# ATUSP – AT3g53990, Arabidopsis thaliana

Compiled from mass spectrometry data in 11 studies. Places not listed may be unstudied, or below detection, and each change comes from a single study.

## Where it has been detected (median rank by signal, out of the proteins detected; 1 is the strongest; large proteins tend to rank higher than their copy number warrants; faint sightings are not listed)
* seed — no. 310 of 4600 (2 studies, 280 to 350)
* leaf — no. 640 of 1800 (5 studies, 500 to 880)

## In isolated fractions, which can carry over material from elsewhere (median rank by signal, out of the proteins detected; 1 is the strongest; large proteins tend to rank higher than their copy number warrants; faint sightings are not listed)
* seed, monosomes — no. 520 of 6300 (1 study)
* cell suspension culture, soluble fraction — no. 520 of 6000 (1 study)
* seed, polysomes — no. 1500 of 5300 (1 study)

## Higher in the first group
* seeds of Arabidopsis thaliana accession Cvi-0 vs seeds of Arabidopsis thaliana accession Col-0 | Cvi-0 vs Col-0, imbibed seeds, monosomal fraction | 2.7× (n=3)
* 6-day-old Arabidopsis thaliana Col-0 seedlings | lincomycin vs untreated, in Col-0 | 3.1× (n=3)
* 6-day-old Arabidopsis thaliana gun1-102 mutant seedlings | lincomycin vs untreated, in gun1-102 mutant | 3.8× (n=3)
* whole Arabidopsis thaliana plants | var1-1 mutant vs wild type, under cold stress at 12 °C | 2.1× (n=3)

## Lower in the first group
* seeds of Arabidopsis thaliana Col-0 | 72 h vs 48 h after imbibition | 2.6× (n=3)